Title: orf19.10056, Mitochondrial 37S ribosomal protein MRPS28, Candida albicans [A0A1D8PRY0]

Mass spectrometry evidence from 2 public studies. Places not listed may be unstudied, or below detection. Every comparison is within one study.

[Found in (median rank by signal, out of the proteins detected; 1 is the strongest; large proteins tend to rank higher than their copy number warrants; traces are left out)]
  cultured cells — #910 of 3300 (1 study)
  bone marrow-derived macrophages (Mus musculus with Candida albicans) — #4100 of 9300 (1 study)

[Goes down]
  Lee medium vs YNB minimal medium — Candida albicans SC5314 cells — 3.1x (n=4)